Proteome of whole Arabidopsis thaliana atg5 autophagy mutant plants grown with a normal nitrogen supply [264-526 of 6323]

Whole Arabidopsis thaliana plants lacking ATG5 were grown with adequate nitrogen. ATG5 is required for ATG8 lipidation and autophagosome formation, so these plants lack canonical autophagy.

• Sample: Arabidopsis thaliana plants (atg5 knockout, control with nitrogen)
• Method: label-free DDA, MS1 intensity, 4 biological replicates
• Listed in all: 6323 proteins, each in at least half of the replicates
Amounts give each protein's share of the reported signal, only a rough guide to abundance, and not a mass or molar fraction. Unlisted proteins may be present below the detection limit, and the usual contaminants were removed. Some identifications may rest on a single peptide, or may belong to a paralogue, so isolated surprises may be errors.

Probable alpha,alpha-trehalose-phosphate synthase [UDP-forming] 9 (TPS9) [Q9LRA7]: 720 ppm; Large ribosomal subunit protein eL6z (RPL6A) [Q9FZ76]: 720 ppm; Sorbitol dehydrogenase (SDH) [Q9FJ95]: 720 ppm; Coproporphyrinogen-III oxidase 1, chloroplastic (CPX1) [Q9LR75]: 710 ppm; 3-isopropylmalate dehydrogenase 1, chloroplastic (IMDH1) [Q9FMT1]: 710 ppm; MD-2-related lipid-recognition protein 3 (ML3) [Q9FF98]: 710 ppm; Trifunctional UDP-glucose 4,6-dehydratase/UDP-4-keto-6-deoxy-D-glucose 3,5-epimerase/UDP-4-keto-L-rhamnose-reductase RHM1 (RHM1) [Q9SYM5]: 710 ppm; LL-diaminopimelate aminotransferase, chloroplastic (DAP) [Q93ZN9]: 710 ppm; Probable elongation factor 1-gamma 1 (At1g09640) [O04487]: 710 ppm; Glutamate--cysteine ligase, chloroplastic (GSH1) [P46309]: 700 ppm; Organellar oligopeptidase A, chloroplastic/mitochondrial (OOP) [Q94AM1]: 700 ppm; Tubulin beta-7 chain (TUBB7) [P29515]: 700 ppm; Large ribosomal subunit protein uL24z (RPL26A) [P51414]: 700 ppm; Nucleoside diphosphate kinase III, chloroplastic/mitochondrial (NDPK3) [O49203]: 700 ppm; Heat shock 70 kDa protein 3 (HSP70-3) [O65719]: 690 ppm; Tyrosine aminotransferase (TAT) [Q9LVY1]: 690 ppm; 14-3-3-like protein GF14 psi (GRF3) [P42644]: 690 ppm; Small ribosomal subunit protein uS11z (RPS14A) [Q9SIH0]: 690 ppm; Large ribosomal subunit protein uL5c (RPL5) [O04603]: 680 ppm; Fructose-bisphosphate aldolase 3, chloroplastic (FBA3) [Q9ZU52]: 680 ppm; Fructose-bisphosphate aldolase 1, chloroplastic (FBA1) [Q9SJU4]: 680 ppm; Co-chaperone protein p23-1 (P23-1) [Q8L7U4]: 670 ppm; Calreticulin-2 (CRT2) [Q38858]: 670 ppm; UDP-D-apiose/UDP-D-xylose synthase 2 (AXS2) [Q9SGE0]: 670 ppm; Mitochondrial phosphate carrier protein 3, mitochondrial (MPT3) [Q9FMU6]: 670 ppm; Lysine--tRNA ligase, cytoplasmic (At3g11710) [Q9ZPI1]: 660 ppm.
secreted aspartic protease 2 (AT1G03220.1): 660 ppm; Small ribosomal subunit protein eS26x (RPS26C) [Q9LYK9]: 660 ppm; Peroxiredoxin-2B (PRXIIB) [Q9XEX2]: 650 ppm; Large ribosomal subunit protein eL30x (RPL30C) [Q9LSA3]: 650 ppm; Thiamine thiazole synthase, chloroplastic (THI1) [Q38814]: 650 ppm; GDP-mannose 3,5-epimerase (At5g28840) [Q93VR3]: 650 ppm; Uncharacterized protein At2g37660, chloroplastic (At2g37660) [O80934]: 650 ppm; Alanine--tRNA ligase (ALATS) [P36428]: 640 ppm; Small ribosomal subunit protein uS3c (rps3) [P56798]: 640 ppm; PAMP-INDUCED COILED COIL (At2g32240) [AT2G32240]: 640 ppm; Small ribosomal subunit protein uS17z (RPS11A) [P16181]: 640 ppm; DEAD-box ATP-dependent RNA helicase 38 (RH38) [Q93ZG7]: 640 ppm; T-complex protein 1 subunit eta (CCT7) [Q9SF16]: 630 ppm; Xylose isomerase (XYLA) [Q9FKK7]: 630 ppm; Phosphoenolpyruvate carboxylase 1 (PPC1) [Q9MAH0]: 630 ppm; T-complex protein 1 subunit theta (CCT8) [Q94K05]: 630 ppm; ATP synthase subunit O, mitochondrial (At5g13450) [Q96251]: 620 ppm; Glutamine synthetase cytosolic isozyme 1-1 (GLN1-1) [Q56WN1]: 620 ppm; Pyruvate dehydrogenase E1 component subunit beta-1, mitochondrial (PDH2) [Q38799]: 610 ppm; ERBB-3 BINDING PROTEIN 1 (EBP1) [Q96327]: 610 ppm; Serine--glyoxylate aminotransferase (AGT1) [Q56YA5]: 610 ppm; UDP-glucose 6-dehydrogenase 2 (UGD2) [Q9LIA8]: 610 ppm; Small ribosomal subunit protein eS24z (RPS24A) [Q9SS17]: 600 ppm; Large ribosomal subunit protein eL32z (RPL32A) [P49211]: 600 ppm; Glutamine synthetase cytosolic isozyme 1-3 (GLN1-3) [Q9LVI8]: 600 ppm; Plastocyanin major isoform, chloroplastic (DRT112) [P42699]: 600 ppm.
Isopentenyl-diphosphate Delta-isomerase I, chloroplastic (IPP1) [Q38929]: 600 ppm; 4-hydroxy-3-methylbut-2-en-1-yl diphosphate synthase (ferredoxin), chloroplastic (ISPG) [F4K0E8]: 590 ppm; Probable N-acetyl-gamma-glutamyl-phosphate reductase, chloroplastic (At2g19940) [Q93Z70]: 590 ppm; Probable 2,3-bisphosphoglycerate-independent phosphoglycerate mutase 2 (PGM2) [Q9M9K1]: 590 ppm; Bifunctional protein FolD 2 (FOLD2) [Q9LHH7]: 590 ppm; Large ribosomal subunit protein uL29z (RPL35A) [Q9SF53]: 590 ppm; Large ribosomal subunit protein uL3c (RPL3A) [Q9SKX4]: 590 ppm; 14-3-3-like protein G-BOX factor 14 lambda (GRF6) [P48349]: 590 ppm; Threonine--tRNA ligase, mitochondrial 1 (THRRS) [O04630]: 590 ppm; Mitochondrial outer membrane protein porin 1 (VDAC1) [Q9SRH5]: 580 ppm; Chaperonin CPN60, mitochondrial (CPN60) [P29197]: 580 ppm; Small ribosomal subunit protein uS9y (RPS16B) [Q9M8X9]: 580 ppm; Phosphoenolpyruvate carboxylase 2 (PPC2) [Q5GM68]: 580 ppm; Probable mitochondrial-processing peptidase subunit alpha-1, mitochondrial (MPPalpha1) [Q9ZU25]: 580 ppm; Profilin-1 (PRF1) [Q42449]: 570 ppm; Glutamate decarboxylase 1 (GAD1) [Q42521]: 570 ppm; Importin subunit alpha-2 (IMPA2) [F4JL11]: 570 ppm; Dihydrolipoyl dehydrogenase 2, mitochondrial (LPD2) [Q9M5K2]: 570 ppm; Trans-cinnamate 4-monooxygenase (CYP73A5) [P92994]: 570 ppm; Alcohol dehydrogenase class-P (ADH1) [P06525]: 570 ppm; T-complex protein 1 subunit delta (CCT4) [Q9LV21]: 570 ppm; Serine hydroxymethyltransferase 1, mitochondrial (SHM1) [Q9SZJ5]: 570 ppm; Protein DJ-1 homolog A (DJ1A) [Q9FPF0]: 570 ppm; T-complex protein 1 subunit epsilon (CCT5) [O04450]: 570 ppm; Argininosuccinate synthase, chloroplastic (At4g24830) [Q9SZX3]: 560 ppm; Heat shock 70 kDa protein 10, mitochondrial (HSP70-10) [Q9LDZ0]: 560 ppm.
NADP-dependent glyceraldehyde-3-phosphate dehydrogenase (ALDH11A3) [Q1WIQ6]: 560 ppm; ATPase 2, plasma membrane-type (AHA2) [P19456]: 560 ppm; homolog of human UAP56 b (At5g11200) [AT5G11200]: 560 ppm; Fructose-1,6-bisphosphatase 1, chloroplastic (CFBP1) [P25851]: 560 ppm; Large ribosomal subunit protein eL34z (RPL34A) [Q42351]: 560 ppm; calmodulin 4, CALMODULIN 4 (AT1G66410.1): 560 ppm; tubulin alpha-3 (AT5G19770.1): 560 ppm; Citrate synthase 4, mitochondrial (CSY4) [P20115]: 560 ppm; 26S proteasome non-ATPase regulatory subunit 1 homolog A (RPN2A) [O48844]: 560 ppm; Acetyl-CoA acetyltransferase 2 (ACCT2) [Q8S4Y1]: 550 ppm; Isoleucine--tRNA ligase, cytoplasmic (At4g10320) [F4JLM5]: 550 ppm; Dehydrin ERD14 (ERD14) [P42763]: 550 ppm; Dihydroxy-acid dehydratase, chloroplastic (DHAD) [Q9LIR4]: 550 ppm; Eukaryotic translation initiation factor 3 subunit A (TIF3A1) [Q9LD55]: 540 ppm; Aldehyde dehydrogenase family 2 member B4, mitochondrial (ALDH2B4) [Q9SU63]: 540 ppm; Germin-like protein subfamily 3 member 3 (GER3) [P94072]: 540 ppm; Coatomer subunit beta-1 (At4g31480) [Q9SV21]: 540 ppm; MLP-like protein 328 (MLP328) [Q9ZVF3]: 540 ppm; Small ribosomal subunit protein uS19u (RPS15A) [Q08112]: 530 ppm; Beta carbonic anhydrase 4 (BCA4) [Q94CE4]: 530 ppm; Aspartyl protease AED3 (AED3) [O04496]: 530 ppm; Selenium-binding protein 1 (SBP1) [O23264]: 530 ppm; Uridine 5'-monophosphate synthase (PYRE-F) [Q42586]: 530 ppm; Small ribosomal subunit protein uS7cz/uS7cy (rps7-A) [P61841]: 530 ppm; Large ribosomal subunit protein uL11c (RPL11) [Q9MAP3]: 520 ppm; Gamma-aminobutyrate transaminase POP2, mitochondrial (POP2) [Q94CE5]: 520 ppm.
Alkaline/neutral invertase CINV1 (CINV1) [Q9LQF2]: 520 ppm; T-complex protein 1 subunit alpha (CCT1) [P28769]: 520 ppm; Proline--tRNA ligase, cytoplasmic (At3g62120) [Q9M1R2]: 520 ppm; 26S proteasome non-ATPase regulatory subunit 12 homolog A (RPN5A) [Q9FIB6]: 520 ppm; Aldehyde dehydrogenase family 7 member B4 (ALDH7B4) [Q9SYG7]: 520 ppm; Phosphoserine aminotransferase 1, chloroplastic (PSAT1) [Q96255]: 520 ppm; Small ribosomal subunit protein uS12z (RPS23A) [Q9SF35]: 510 ppm; Probable mitochondrial-processing peptidase subunit beta, mitochondrial (MPPbeta) [Q42290]: 510 ppm; Nucleoside diphosphate kinase II, chloroplastic (NDPK2) [O64903]: 510 ppm; Protein disulfide isomerase-like 1-4 (PDIL1-4) [Q9FF55]: 510 ppm; T-complex protein 1 subunit beta (CCT2) [Q940P8]: 500 ppm; RGG repeats nuclear RNA binding protein C (RGGC) [Q9LVT8]: 500 ppm; Ferredoxin--NADP reductase, root isozyme 1, chloroplastic (RFNR1) [Q9M0V6]: 500 ppm; Phosphoethanolamine N-methyltransferase 2 (NMT2) [Q944H0]: 500 ppm; Peroxisomal acyl-coenzyme A oxidase 1 (ACX1) [O65202]: 500 ppm; NAD(P)-linked oxidoreductase superfamily protein (At2g21250) [AT2G21250]: 500 ppm; V-type proton ATPase subunit E1 (VHA-E1) [Q39258]: 500 ppm; Serine/threonine-protein phosphatase 5 (PAPP5) [Q84XU2]: 500 ppm; 2-oxoglutarate dehydrogenase, E1 subunit-like protein (At3g55410) [AT3G55410]: 500 ppm; Glucose-6-phosphate isomerase, cytosolic (PGIC) [P34795]: 500 ppm; 26S proteasome regulatory subunit 8 homolog A (RPT6A) [Q9C5U3]: 490 ppm; Beta-galactosidase 8 (BGAL8) [Q9SCV4]: 490 ppm; Probable glucan endo-1,3-beta-glucosidase At4g16260 (At4g16260) [Q8VZJ2]: 490 ppm; Probable aldo-keto reductase 4 (At1g60710) [Q93ZN2]: 490 ppm; Small ribosomal subunit protein eS10x (RPS10C) [Q9LTF2]: 490 ppm; T-complex protein 1 subunit zeta 1 (CCT6A) [Q9M888]: 490 ppm.
Large ribosomal subunit protein eL28y (RPL28C) [Q9M0E2]: 490 ppm; Profilin-2 (PRF2) [Q42418]: 490 ppm; Aldehyde dehydrogenase family 2 member C4 (ALDH2C4) [Q56YU0]: 490 ppm; NAD(P)H dehydrogenase (quinone) FQR1 (FQR1) [Q9LSQ5]: 490 ppm; 26S proteasome non-ATPase regulatory subunit 11 homolog (RPN6) [Q9LP45]: 490 ppm; Regulator of bulb biogenesis1 (At5g40450) [AT5G40450]: 490 ppm; Peroxiredoxin-2F, mitochondrial (PRXIIF) [Q9M7T0]: 480 ppm; Nucleolin 1 (NUCL1) [Q9FVQ1]: 480 ppm; Eukaryotic translation initiation factor 3 subunit B (TIF3B1) [Q9C5Z1]: 480 ppm; Beta-glucosidase 22 (BGLU22) [Q9C8Y9]: 480 ppm; Small ribosomal subunit protein uS5z (RPS2A) [Q8L8Y0]: 480 ppm; aquaporin interactor (At4g38220) [AT4G38220]: 480 ppm; 3-oxoacyl-[acyl-carrier-protein] synthase I, chloroplastic (KAS1) [P52410]: 480 ppm; Eukaryotic translation initiation factor 3 subunit C (TIF3C1) [O49160]: 470 ppm; Cysteine synthase, mitochondrial (OASC) [Q43725]: 470 ppm; Eukaryotic translation initiation factor 5A-2 (ELF5A-2) [Q93VP3]: 470 ppm; Valine--tRNA ligase, mitochondrial 1 (TWN2) [P93736]: 470 ppm; Small ribosomal subunit protein eS27y (RPS27B) [Q9M2F1]: 470 ppm; Large ribosomal subunit protein uL13z (RPL13AA) [Q9SFU1]: 470 ppm; Eukaryotic translation initiation factor 3 subunit E (TIF3E1) [Q9C5Z3]: 470 ppm; Pyrophosphate--fructose 6-phosphate 1-phosphotransferase subunit beta 1 (PFP-BETA1) [Q8W4M5]: 470 ppm; Acetyl-coenzyme A synthetase, chloroplastic/glyoxysomal (ACS) [B9DGD6]: 470 ppm; Plastidial pyruvate kinase 1, chloroplastic (PKP1) [Q9LIK0]: 460 ppm; 26S proteasome regulatory subunit 7 homolog A (RPT1A) [Q9SSB5]: 460 ppm; Glucose-6-phosphate isomerase 1, chloroplastic (PGI1) [Q8H103]: 460 ppm; Delta-aminolevulinic acid dehydratase 1, chloroplastic (HEMB1) [Q9SFH9]: 460 ppm.
S-adenosylmethionine synthase 1 (SAM1) [P23686]: 460 ppm; 10 kDa chaperonin, mitochondrial (CPN10) [P34893]: 460 ppm; Threonine synthase 1, chloroplastic (TS1) [Q9S7B5]: 460 ppm; Fumarate hydratase 1, mitochondrial (FUM1) [P93033]: 460 ppm; Diaminopimelate decarboxylase 2, chloroplastic (LYSA2) [Q94A94]: 450 ppm; Pyruvate dehydrogenase E1 component subunit alpha-3, chloroplastic (PDH-E1 ALPHA) [O24457]: 450 ppm; Large ribosomal subunit protein eL24z (RPL24A) [Q42347]: 450 ppm; Probable cinnamyl alcohol dehydrogenase 9 (CAD9) [P42734]: 450 ppm; Lectin-like protein LEC (LEC) [Q9LJR2]: 450 ppm; K Homology domain-containing protein (At2g25970) [AT2G25970]: 450 ppm; Large ribosomal subunit protein eL43y (RPL37AC) [Q8RXU5]: 450 ppm; Tubulin beta-5 chain (TUBB5) [P29513]: 450 ppm; 26S proteasome non-ATPase regulatory subunit 6 homolog (RPN7) [Q93Y35]: 450 ppm; Jacalin-related lectin 22 (JAL22) [O80950]: 450 ppm; 26S proteasome regulatory subunit 6B homolog (RPT3) [Q9SEI4]: 450 ppm; Chlorophyll a-b binding protein CP26, chloroplastic (LHCB5) [Q9XF89]: 440 ppm; Dihydrolipoyllysine-residue acetyltransferase component 2 of pyruvate dehydrogenase complex, mitochondrial (At3g13930) [Q8RWN9]: 440 ppm; Heat shock 70 kDa protein 9, mitochondrial (HSP70-9) [Q8GUM2]: 440 ppm; Protein transport protein SEC31 homolog B (SEC31B) [Q8L611]: 440 ppm; 26S proteasome regulatory subunit 4 homolog B (RPT2B) [Q9SL67]: 440 ppm; Peptidyl-prolyl cis-trans isomerase FKBP62 (FKBP62) [Q38931]: 440 ppm; ATP-citrate synthase alpha chain protein 3 (ACLA-3) [O80526]: 430 ppm; Auxin transport protein BIG (BIG) [Q9SRU2]: 430 ppm; Protein disulfide-isomerase like 2-1 (PDIL2-1) [O22263]: 430 ppm; PLAT domain-containing protein 2 (PLAT2) [Q9SIE7]: 430 ppm; Glycerol kinase (GLPK) [Q9M8L4]: 430 ppm.
Calreticulin-1 (CRT1) [O04151]: 430 ppm; ATP-dependent Clp protease proteolytic subunit 5, chloroplastic (CLPP5) [Q9S834]: 430 ppm; Serine--tRNA ligase, cytoplasmic (At5g27470) [Q39230]: 430 ppm; Probable lactoylglutathione lyase, chloroplastic (At1g67280) [Q8W593]: 430 ppm; ACT domain-containing protein ACR11 (ACR11) [Q9FZ47]: 420 ppm; Probable plastid-lipid-associated protein 13, chloroplastic (PAP13) [Q8S9M1]: 420 ppm; Uncharacterized protein At5g02240 (At5g02240) [Q94EG6]: 420 ppm; Small ribosomal subunit protein uS10z/uS10x (RPS20A) [P49200]: 420 ppm; Glutamate--tRNA ligase, cytoplasmic (At5g26710) [O82462]: 420 ppm; Cytosolic sulfotransferase 18 (SOT18) [Q9C9C9]: 420 ppm; Large ribosomal subunit protein uL4c (RPL4) [O50061]: 420 ppm; Enoyl-[acyl-carrier-protein] reductase [NADH], chloroplastic (MOD1) [Q9SLA8]: 420 ppm; Calnexin homolog 1 (CNX1) [P29402]: 420 ppm; Nucleosome assembly protein 1;2 (NAP1;2) [Q9ZUP3]: 420 ppm; 14-3-3-like protein GF14 omega (GRF2) [Q01525]: 420 ppm; Adenine phosphoribosyltransferase 1, chloroplastic (APT1) [P31166]: 410 ppm; Methionine--tRNA ligase, cytoplasmic (At4g13780) [Q9SVN5]: 410 ppm; S-formylglutathione hydrolase (SFGH) [Q8LAS8]: 410 ppm; Small ribosomal subunit protein uS2c (rps2) [P56797]: 410 ppm; Small ribosomal subunit protein RACK1y (RACK1B) [Q9C4Z6]: 410 ppm; Small ribosomal subunit protein uS5c (rps5) [P93014]: 410 ppm; Acyl-coenzyme A oxidase 3, peroxisomal (ACX3) [P0CZ23]: 410 ppm; NAD-dependent malic enzyme 2, mitochondrial (NAD-ME2) [Q8L7K9]: 410 ppm; Cinnamyl alcohol dehydrogenase 4 (CAD4) [P48523]: 410 ppm; UDP-glucose:glycoprotein glucosyltransferase (UGGT) [Q0WL80]: 400 ppm; Caffeoyl-CoA O-methyltransferase 1 (CCOAOMT1) [O49499]: 400 ppm.
Ribonuclease TUDOR 1 (TSN1) [Q8VZG7]: 400 ppm; Nascent polypeptide-associated complex subunit alpha-like protein 4 (At4g10480) [Q9SZY1]: 400 ppm; Selenium-binding protein 2 (SBP2) [Q93WN0]: 400 ppm; Methylenetetrahydrofolate reductase (NADH) 2 (MTHFR2) [O80585]: 400 ppm; Insulin-degrading enzyme-like 1, peroxisomal (PXM16) [O22941]: 400 ppm; Eukaryotic translation initiation factor isoform 4G-1 (EIF(ISO)4G1) [Q93ZT6]: 400 ppm; Phosphoglucomutase, chloroplastic (PGMP) [Q9SCY0]: 390 ppm; Alpha-dioxygenase 1 (DOX1) [Q9SGH6]: 390 ppm; Probable 2-oxoacid dependent dioxygenase (GSL-OH) [Q9SKK4]: 390 ppm; Plasma membrane-associated cation-binding protein 1 (PCAP1) [Q96262]: 390 ppm; Large ribosomal subunit protein uL30x (RPL7C) [P60039]: 390 ppm; 14-3-3-like protein GF14 mu (GRF9) [Q96299]: 390 ppm; V-type proton ATPase subunit C (VHA-C) [Q9SDS7]: 390 ppm; Alpha-xylosidase 1 (XYL1) [Q9S7Y7]: 390 ppm; Heat shock 70 kDa protein 7, chloroplastic (HSP70-7) [Q9LTX9]: 390 ppm; Protein BTR1 (BTR1) [Q9LZ82]: 390 ppm; Small ribosomal subunit protein eS7x (RPS7C) [Q8LD03]: 390 ppm; Stress-response A/B barrel domain-containing protein HS1 (HS1) [Q9LUV2]: 390 ppm; Uncharacterized protein At3g62530 (At3g62530) [AT3G62530]: 390 ppm; Pyridoxal 5'-phosphate synthase subunit PDX1.3 (PDX13) [Q8L940]: 390 ppm; Proteasome subunit alpha type-3 (PAG1) [O23715]: 390 ppm; Acetyl-CoA carboxylase 1 (ACC1) [Q38970]: 390 ppm; Bifunctional dTDP-4-dehydrorhamnose 3,5-epimerase/dTDP-4-dehydrorhamnose reductase (NRS/ER) [Q9LQ04]: 390 ppm; Cysteine proteinase inhibitor 6 (CYS6) [Q8H0X6]: 390 ppm; Anaerobic nitrite reductase AHB1 (AHB1) [O24520]: 390 ppm; Glutathione synthetase, chloroplastic (GSH2) [P46416]: 390 ppm.
Protein disulfide isomerase-like 1-2 (PDIL1-2) [Q9SRG3]: 380 ppm; Importin subunit beta-1 (KPNB1) [Q9FJD4]: 380 ppm; L-ascorbate peroxidase S, chloroplastic/mitochondrial (APXS) [Q42592]: 380 ppm; Nuclear transport factor 2B (NTF2B) [Q9C7F5]: 380 ppm; Coatomer subunit beta'-2 (At1g52360) [Q9C827]: 380 ppm; Large ribosomal subunit protein P1w (RPP1A) [Q8LCW9]: 380 ppm; 5-oxoprolinase 1 (OXP1) [Q9FIZ7]: 380 ppm; Ketose-bisphosphate aldolase class-II family protein (At1g18270) [AT1G18270]: 380 ppm; 2-phosphoglycolate phosphatase 1 (AT5G36700.1): 380 ppm; Small ribosomal subunit protein cS22 (PSRP2) [Q8VYM4]: 380 ppm; Tryptophan synthase beta chain 1, chloroplastic (TSB1) [P14671]: 380 ppm; ATP sulfurylase 2 (APS2) [Q43870]: 380 ppm; 26S proteasome regulatory subunit 10B homolog A (RPT4A) [Q9SEI3]: 380 ppm; Alpha-glucan phosphorylase 1 (PHS1) [Q9LIB2]: 380 ppm; Large ribosomal subunit protein uL6c (RPL6) [O23049]: 380 ppm; Stearoyl-[acyl-carrier-protein] 9-desaturase 7, chloroplastic (FAB2) [O22832]: 380 ppm; Pyruvate dehydrogenase E1 component subunit alpha-1, mitochondrial (E1 ALPHA) [P52901]: 370 ppm; Copper transport protein CCH (CCH) [O82089]: 370 ppm; Small ribosomal subunit protein eS7z (RPS7A) [Q9C514]: 370 ppm; Glucose-1-phosphate adenylyltransferase small subunit, chloroplastic (APS1) [P55228]: 370 ppm; 2-hydroxyacyl-CoA lyase (HACL) [Q9LF46]: 370 ppm; Villin-2 (VLN2) [O81644]: 370 ppm; Jacalin-related lectin 11 (JAL11) [Q5XF82]: 370 ppm; Probable bifunctional methylthioribulose-1-phosphate dehydratase/enolase-phosphatase E1 (At5g53850) [Q9FN41]: 370 ppm; AT5G56350.1: 370 ppm; 26S proteasome regulatory subunit 6A homolog A (RPT5A) [Q9SEI2]: 370 ppm.
ATP-dependent Clp protease proteolytic subunit 4, chloroplastic (CLPP4) [Q94B60]: 370 ppm; Large ribosomal subunit protein bL9c (RPL9) [P25864]: 370 ppm; Phosphomannomutase (PMM) [O80840]: 370 ppm.